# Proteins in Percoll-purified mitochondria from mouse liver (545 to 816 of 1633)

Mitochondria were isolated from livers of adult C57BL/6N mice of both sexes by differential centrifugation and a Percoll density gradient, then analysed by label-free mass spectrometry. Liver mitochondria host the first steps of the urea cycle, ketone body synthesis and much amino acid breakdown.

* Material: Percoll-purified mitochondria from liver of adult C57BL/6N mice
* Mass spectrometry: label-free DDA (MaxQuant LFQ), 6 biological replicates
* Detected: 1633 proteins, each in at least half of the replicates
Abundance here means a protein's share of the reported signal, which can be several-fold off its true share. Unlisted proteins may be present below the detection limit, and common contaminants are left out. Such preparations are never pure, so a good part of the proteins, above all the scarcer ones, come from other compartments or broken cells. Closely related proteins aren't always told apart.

* Rpl4 – Large ribosomal subunit protein uL4	130 ppm
* Naga – Alpha-N-acetylgalactosaminidase	130 ppm
* Hdhd5 – Haloacid dehalogenase-like hydrolase domain-containing 5	120 ppm
* Ugt1a5 – UDP-glucuronosyltransferase	120 ppm
* Dap3 – Small ribosomal subunit protein mS29	120 ppm
* Mtnd4 – NADH-ubiquinone oxidoreductase chain 4	120 ppm
* Uggt1 – UDP-glucose:glycoprotein glucosyltransferase 1	120 ppm
* Nudt19 – Acyl-coenzyme A diphosphatase NUDT19	120 ppm
* Grhpr – Glyoxylate reductase/hydroxypyruvate reductase	120 ppm
* Pam16 – Mitochondrial import inner membrane translocase subunit TIM16	120 ppm
* Rpl17 – Large ribosomal subunit protein uL22	120 ppm
* Sec63 – Translocation protein SEC63 homolog	120 ppm
* mt-Co3 – Cytochrome c oxidase subunit 3	120 ppm
* Ssr1 – Translocon-associated protein subunit alpha	120 ppm
* Mlec – Malectin	120 ppm
* Fdps – Farnesyl pyrophosphate synthase	120 ppm
* Txndc5 – Thioredoxin domain-containing protein 5	120 ppm
* Fga – Fibrinogen alpha chain	110 ppm
* Rpl6 – Large ribosomal subunit protein eL6	110 ppm
* Ndufaf2 – NADH dehydrogenase [ubiquinone] 1 alpha subcomplex assembly factor 2	110 ppm
* Srpra – Signal recognition particle receptor subunit alpha	110 ppm
* Gfm2 – Ribosome-releasing factor 2, mitochondrial	110 ppm
* Q8VE95 – UPF0598 protein C8orf82 homolog	110 ppm
* Naxd – ATP-dependent (S)-NAD(P)H-hydrate dehydratase	110 ppm
* Sfxn5 – Sideroflexin-5	110 ppm
* Ptcd3 – Small ribosomal subunit protein mS39	110 ppm
* Nomo1 – BOS complex subunit NOMO1	110 ppm
* Mrpl37 – Large ribosomal subunit protein mL37	110 ppm
* Apob – Apolipoprotein B-100	110 ppm
* Iscu – Iron-sulfur cluster assembly enzyme ISCU	110 ppm
* Gapdh – Glyceraldehyde-3-phosphate dehydrogenase	110 ppm
* Ctsa – Lysosomal protective protein	110 ppm
* Abhd14b – Putative protein-lysine deacylase ABHD14B	110 ppm
* Erp44 – Endoplasmic reticulum resident protein 44	110 ppm
* Coq5 – 2-methoxy-6-polyprenyl-1,4-benzoquinol methylase, mitochondrial	110 ppm
* Ndufaf1 – Complex I intermediate-associated protein 30, mitochondrial	110 ppm
* Cyp2j5 – Cytochrome P450 2J5	110 ppm
* Rpl26 – Large ribosomal subunit protein uL24	110 ppm
* Rpl12 – Large ribosomal subunit protein uL11	110 ppm
* Cyp2d9 – Cytochrome P450 2D9	110 ppm, found in 4 of 6
* Rpl13 – Large ribosomal subunit protein eL13	110 ppm
* Ldha – L-lactate dehydrogenase A chain	110 ppm
* Cyp4a12a – Cytochrome P450 4A12A	100 ppm
* Rpl7a – Large ribosomal subunit protein eL8	100 ppm
* Cyp3a13 – Cytochrome P450 3A13	100 ppm
* Lgals9 – Galectin-9	100 ppm
* Ndufb1 – NADH dehydrogenase [ubiquinone] 1 beta subcomplex subunit 1	100 ppm
* Rgn – Regucalcin	100 ppm
* Yme1l1 – ATP-dependent zinc metalloprotease YME1L1	100 ppm
* Dnajb11 – DnaJ homolog subfamily B member 11	100 ppm
* Micos13 – MICOS complex subunit MIC13	100 ppm
* Clpb – Mitochondrial disaggregase	100 ppm
* Maip1 – m-AAA protease-interacting protein 1, mitochondrial	100 ppm
* Ces2c – Acylcarnitine hydrolase	100 ppm
* Nme2 – Nucleoside diphosphate kinase B	99 ppm
* Fgg – Fibrinogen gamma chain	99 ppm
* Mtatp8 – ATP synthase F(0) complex subunit 8	99 ppm
* Akr1a1 – Aldo-keto reductase family 1 member A1	99 ppm
* Mrps5 – Small ribosomal subunit protein uS5m	99 ppm
* Pex1 – Peroxisomal ATPase PEX1	98 ppm
* Maoa – Amine oxidase [flavin-containing] A	98 ppm
* Mthfs – 5-formyltetrahydrofolate cyclo-ligase	97 ppm
* Qdpr – Dihydropteridine reductase	97 ppm
* Actc1 – Actin, alpha cardiac muscle 1	96 ppm
* Fxn – Frataxin, mitochondrial	96 ppm
* Mrps27 – Small ribosomal subunit protein mS27	96 ppm
* Rab14 – Ras-related protein Rab-14	95 ppm
* Slc25a23 – Mitochondrial adenyl nucleotide antiporter SLC25A23	95 ppm
* Mtdh – Protein LYRIC	94 ppm
* Mrrf – Ribosome-recycling factor, mitochondrial	94 ppm
* Sirt5 – NAD-dependent protein deacylase sirtuin-5, mitochondrial	93 ppm
* Sec61b – Protein transport protein Sec61 subunit beta	93 ppm
* Hexb – Beta-hexosaminidase subunit beta	92 ppm
* Dnajc3 – DnaJ homolog subfamily C member 3	92 ppm
* Coa7 – Cytochrome c oxidase assembly factor 7	92 ppm
* Gusb – Beta-glucuronidase	92 ppm
* Atp2a2 – Sarcoplasmic/endoplasmic reticulum calcium ATPase 2	92 ppm
* Bcl2l13 – Bcl-2-like protein 13	91 ppm
* Arg1 – Arginase-1	91 ppm
* Serpina1b – Alpha-1-antitrypsin 1-2	91 ppm
* Atp5if1 – ATPase inhibitor, mitochondrial	90 ppm
* Creg1 – Protein CREG1	90 ppm
* Rpl23a – Large ribosomal subunit protein uL23	89 ppm
* Gstm1 – Glutathione S-transferase Mu 1	89 ppm
* Fam210a – Protein FAM210A	89 ppm
* Ecsit – Evolutionarily conserved signaling intermediate in Toll pathway, mitochondrial	89 ppm
* Sco1 – Protein SCO1 homolog, mitochondrial	89 ppm
* Cyp8b1 – 7-alpha-hydroxycholest-4-en-3-one 12-alpha-hydroxylase	88 ppm
* Mrpl1 – Large ribosomal subunit protein uL1m	87 ppm
* Rab7a – Ras-related protein Rab-7a	87 ppm
* Mia3 – Transport and Golgi organization protein 1 homolog	86 ppm
* Mmaa – Methylmalonic aciduria type A homolog, mitochondrial	86 ppm
* Tsfm – Elongation factor Ts, mitochondrial	86 ppm
* Bpnt1 – 3'(2'),5'-bisphosphate nucleotidase 1	85 ppm
* Acot4 – Peroxisomal succinyl-coenzyme A thioesterase	85 ppm
* Cyp4f14 – Leukotriene-B4 omega-hydroxylase 3	85 ppm
* Rps27a/Uba52/Ubb/… – Ubiquitin-ribosomal protein eS31 fusion protein	85 ppm
* Abcb10 – ATP-binding cassette sub-family B member 10, mitochondrial	85 ppm
* Nherf1 – Na(+)/H(+) exchange regulatory cofactor NHE-RF1	85 ppm
* Mrps7 – Small ribosomal subunit protein uS7m	85 ppm
* Pnpla8 – Calcium-independent phospholipase A2-gamma	85 ppm
* Rpl8 – Large ribosomal subunit protein uL2	84 ppm
* Mrps9 – Small ribosomal subunit protein uS9m	83 ppm
* Mrps34 – Small ribosomal subunit protein mS34	83 ppm
* Spryd4 – SPRY domain-containing protein 4	83 ppm
* Apoa1 – Apolipoprotein A-I	83 ppm
* Mrpl40 – Large ribosomal subunit protein mL40	83 ppm
* Mipep – Mitochondrial intermediate peptidase	83 ppm
* Pon3 – Serum paraoxonase/lactonase 3	83 ppm
* Agk – Acylglycerol kinase, mitochondrial	82 ppm
* Micos10 – MICOS complex subunit Mic10	82 ppm
* Fkbp2 – Peptidyl-prolyl cis-trans isomerase FKBP2	82 ppm
* Rab10 – Ras-related protein Rab-10	82 ppm
* Acot3 – Acyl-coenzyme A thioesterase 3	81 ppm, found in 4 of 6
* Ccdc51 – Mitochondrial potassium channel	81 ppm
* Aldh1l1 – Cytosolic 10-formyltetrahydrofolate dehydrogenase	81 ppm
* Mfn2 – Mitofusin-2	80 ppm
* Lyrm4 – LYR motif-containing protein 4	80 ppm
* Yars2 – Tyrosine--tRNA ligase, mitochondrial	80 ppm
* Cyp2d22 – Cytochrome P450	79 ppm
* Fkbp8 – Peptidyl-prolyl cis-trans isomerase FKBP8	79 ppm
* Ugt1a9 – UDP-glucuronosyltransferase 1A9	79 ppm
* Mup3 – Major urinary protein 3	79 ppm
* Acad12 – Acyl-Coenzyme A dehydrogenase family, member 12	78 ppm
* Mrps31 – Small ribosomal subunit protein mS31	78 ppm
* Rplp1 – Large ribosomal subunit protein P1	78 ppm, found in 5 of 6
* Tmed2 – Transmembrane emp24 domain-containing protein 2	77 ppm
* Mrpl2 – Large ribosomal subunit protein uL2m	77 ppm
* Tpi1 – Triosephosphate isomerase	77 ppm
* Mrps15 – Small ribosomal subunit protein uS15m	77 ppm
* Atp1a1 – Sodium/potassium-transporting ATPase subunit alpha-1	77 ppm
* Cyp4v2 – Cytochrome P450 4V2	76 ppm
* Actn4 – Actinin alpha 4	76 ppm
* Rpl28 – Large ribosomal subunit protein eL28	76 ppm
* Lgals3bp – Galectin-3-binding protein	76 ppm
* Faah – Fatty-acid amide hydrolase 1	75 ppm
* Ppox – Protoporphyrinogen oxidase	75 ppm
* Adh1 – Alcohol dehydrogenase 1	75 ppm
* Ctsc – Dipeptidyl peptidase 1	74 ppm
* Fasn – Fatty acid synthase	74 ppm
* Akap1 – A-kinase anchor protein 1, mitochondrial	74 ppm
* Sdhc – Succinate dehydrogenase cytochrome b560 subunit, mitochondrial	74 ppm
* Htatip2 – Protein HTATIP2	74 ppm
* Hsd3b3/Hsd3b6 – 3 beta-hydroxysteroid dehydrogenase/Delta 5-->4-isomerase type 3	73 ppm
* Rpl31 – Large ribosomal subunit protein eL31	73 ppm
* Gsta3 – Glutathione S-transferase A3	73 ppm
* Reep6 – Receptor expression-enhancing protein 6	72 ppm
* Calu – Calumenin	72 ppm
* Calm3/Calm2/Calm1 – Calmodulin-3	72 ppm
* Mrps23 – Small ribosomal subunit protein mS23	72 ppm
* Pex6 – Peroxisomal ATPase PEX6	71 ppm
* Nsdhl – Sterol-4-alpha-carboxylate 3-dehydrogenase, decarboxylating	71 ppm
* Gm2a – Ganglioside GM2 activator	71 ppm
* Rab2a – Ras-related protein Rab-2A	70 ppm
* Rpl15 – Large ribosomal subunit protein eL15	70 ppm
* Manf – Mesencephalic astrocyte-derived neurotrophic factor	70 ppm
* Spcs2 – Signal peptidase complex subunit 2	70 ppm
* Sdhd – Succinate dehydrogenase [ubiquinone] cytochrome b small subunit, mitochondrial	70 ppm
* Nfu1 – NFU1 iron-sulfur cluster scaffold homolog, mitochondrial	69 ppm
* Cyp7b1 – Cytochrome P450 7B1	69 ppm, found in 4 of 6
* Hpd – 4-hydroxyphenylpyruvate dioxygenase	69 ppm
* Slco1b2 – Solute carrier organic anion transporter family member 1B2	69 ppm
* Rpl18 – Large ribosomal subunit protein eL18	69 ppm
* Park7 – Parkinson disease protein 7 homolog	68 ppm
* Mcat – Malonyl-CoA-acyl carrier protein transacylase, mitochondrial	68 ppm
* Spr – Sepiapterin reductase	68 ppm
* Mrpl30 – Large ribosomal subunit protein uL30m	68 ppm
* Mrps35 – Small ribosomal subunit protein mS35	68 ppm
* Mrps6 – Small ribosomal subunit protein bS6m	68 ppm
* Mtch1 – Mitochondrial carrier homolog 1	68 ppm
* Serpina1d – Alpha-1-antitrypsin 1-4	67 ppm
* Ociad2 – OCIA domain-containing protein 2	67 ppm
* Dguok – Deoxyguanosine kinase, mitochondrial	67 ppm
* Tmed10 – Transmembrane emp24 domain-containing protein 10	67 ppm
* Tars2 – Threonine--tRNA ligase, mitochondrial	67 ppm
* Srprb – Signal recognition particle receptor subunit beta	67 ppm
* Ndufa1 – NADH dehydrogenase [ubiquinone] 1 alpha subcomplex subunit 1	66 ppm
* Spg7 – Mitochondrial inner membrane m-AAA protease component paraplegin	66 ppm
* Rpl19 – Large ribosomal subunit protein eL19	66 ppm
* Ndufb11 – NADH dehydrogenase [ubiquinone] 1 beta subcomplex subunit 11, mitochondrial	66 ppm
* Coa3 – Cytochrome c oxidase assembly factor 3 homolog, mitochondrial	66 ppm
* Mrpl39 – Large ribosomal subunit protein mL39	66 ppm
* Rars2 – Probable arginine--tRNA ligase, mitochondrial	66 ppm
* Apoo – MICOS complex subunit Mic26	65 ppm
* Mrpl53 – Large ribosomal subunit protein mL53	65 ppm
* Nucb1 – Nucleobindin-1	65 ppm
* Pbld1 – Phenazine biosynthesis-like domain-containing protein 1	65 ppm
* Tmem214 – Transmembrane protein 214	64 ppm
* Lars2 – Probable leucine--tRNA ligase, mitochondrial	64 ppm
* Mrps30 – Large ribosomal subunit protein mL65	64 ppm
* Ces1c – Carboxylesterase 1C	64 ppm
* Sgpl1 – Sphingosine-1-phosphate lyase 1	64 ppm
* Cnpy2 – Protein canopy homolog 2	64 ppm
* Cyp2b9 – Cytochrome P450 2B9	64 ppm, found in 4 of 6
* H2-K1 – H-2 class I histocompatibility antigen, K-B alpha chain	64 ppm
* Htra2 – Serine protease HTRA2, mitochondrial	64 ppm
* Xpnpep3 – Xaa-Pro aminopeptidase 3	63 ppm
* Gpx4 – Phospholipid hydroperoxide glutathione peroxidase GPX4	63 ppm
* Alas1 – 5-aminolevulinate synthase, non-specific, mitochondrial	63 ppm
* Cox20 – Cytochrome c oxidase assembly protein COX20, mitochondrial	63 ppm
* Mrpl46 – Large ribosomal subunit protein mL46	63 ppm
* Letmd1 – LETM1 domain-containing protein 1	63 ppm
* Abcb8 – Mitochondrial potassium channel ATP-binding subunit	63 ppm
* Pex3 – Peroxisomal biogenesis factor 3	62 ppm
* Enpep – Glutamyl aminopeptidase	62 ppm
* Ncln – BOS complex subunit NCLN	62 ppm
* Tbrg4 – FAST kinase domain-containing protein 4	62 ppm
* Iba57 – Iron-sulfur cluster assembly factor IBA57, mitochondrial	61 ppm
* Erap1 – Endoplasmic reticulum aminopeptidase 1	61 ppm
* Fabp5 – Fatty acid-binding protein 5	61 ppm
* Nlrx1 – NLR family member X1	60 ppm
* Gnmt – Glycine N-methyltransferase	60 ppm
* Cyp2c50 – Cytochrome P450 2C50	60 ppm
* Oxnad1 – Oxidoreductase NAD-binding domain-containing protein 1	60 ppm
* Vars2 – Valine--tRNA ligase, mitochondrial	60 ppm
* Ide – Insulin-degrading enzyme	60 ppm
* Fis1 – Mitochondrial fission 1 protein	60 ppm
* Arsb – Arylsulfatase B	59 ppm
* Isoc2b – Isochorismatase domain-containing protein 2B	59 ppm
* Ca3 – Carbonic anhydrase 3	59 ppm
* Man2a1 – Alpha-mannosidase 2	59 ppm
* Npc2 – NPC intracellular cholesterol transporter 2	59 ppm
* Mrpl44 – Large ribosomal subunit protein mL44	58 ppm
* Pex11b – Peroxisomal membrane protein 11B	58 ppm
* Tmem135 – Transmembrane protein 135	58 ppm
* Afg3l1 – Mitochondrial inner membrane m-AAA protease component AFG3L1	58 ppm
* Mrps26 – Small ribosomal subunit protein mS26	58 ppm
* Mrpl13 – Large ribosomal subunit protein uL13m	58 ppm
* Tmt1a – Methyltransferase like 7A1	57 ppm
* Hccs – Holocytochrome c-type synthase	57 ppm
* Mrpl45 – Large ribosomal subunit protein mL45	57 ppm
* Afg1l – AFG1-like ATPase	57 ppm
* Mrps28 – Small ribosomal subunit protein bS1m	57 ppm
* Sord – Sorbitol dehydrogenase	57 ppm
* Rpl24 – Large ribosomal subunit protein eL24	57 ppm
* Tomm22 – Mitochondrial import receptor subunit TOM22 homolog	57 ppm
* Sars2 – Serine--tRNA ligase, mitochondrial	57 ppm
* Ahcy – Adenosylhomocysteinase	57 ppm
* Rap1b – Ras-related protein Rap-1b	57 ppm
* Lman2 – Vesicular integral-membrane protein VIP36	56 ppm
* Ccdc47 – PAT complex subunit CCDC47	56 ppm
* Bola1 – BolA-like protein 1	56 ppm
* Dhcr7 – 7-dehydrocholesterol reductase	56 ppm
* Eno1 – Alpha-enolase	56 ppm
* Mtnd5 – NADH-ubiquinone oxidoreductase chain 5	56 ppm
* Rpl13a – Large ribosomal subunit protein uL13	56 ppm
* Oxa1l – Mitochondrial inner membrane protein OXA1L	55 ppm
* Dad1 – Dolichyl-diphosphooligosaccharide--protein glycosyltransferase subunit DAD1	55 ppm
* Faf2 – FAS-associated factor 2	55 ppm
* Rpl27 – Large ribosomal subunit protein eL27	55 ppm
* Rpl18a – Large ribosomal subunit protein eL20	55 ppm
* Mtfp1 – Mitochondrial fission process protein 1	55 ppm
* Selenoo – Protein adenylyltransferase SelO, mitochondrial	55 ppm
* Mrpl11 – Large ribosomal subunit protein uL11m	54 ppm
* Slc25a25 – Mitochondrial adenyl nucleotide antiporter SLC25A25	54 ppm
* Txn – Thioredoxin	54 ppm
* Igkc – Immunoglobulin kappa constant	54 ppm
* Fgb – Fibrinogen beta chain	53 ppm
* Sacm1l – Phosphatidylinositol-3-phosphatase SAC1	53 ppm
* Sfxn3 – Sideroflexin-3	53 ppm
* Anxa6 – Annexin A6	53 ppm
* Ndufaf4 – NADH dehydrogenase [ubiquinone] 1 alpha subcomplex assembly factor 4	53 ppm
* Cbr1 – Carbonyl reductase [NADPH] 1	53 ppm
* Tbl2 – Transducin beta-like protein 2	52 ppm
* Glb1 – Beta-galactosidase	52 ppm
* Hsd3b7 – 3 beta-hydroxysteroid dehydrogenase type 7	52 ppm
* Mrpl10 – Large ribosomal subunit protein uL10m	52 ppm
* Fth1 – Ferritin heavy chain	52 ppm
* Lyplal1 – Lysophospholipase-like protein 1	52 ppm
* Pex11g – Peroxisomal membrane protein 11C	52 ppm
* Mrpl15 – Large ribosomal subunit protein uL15m	51 ppm
* Timm17b – Mitochondrial import inner membrane translocase subunit Tim17-B	51 ppm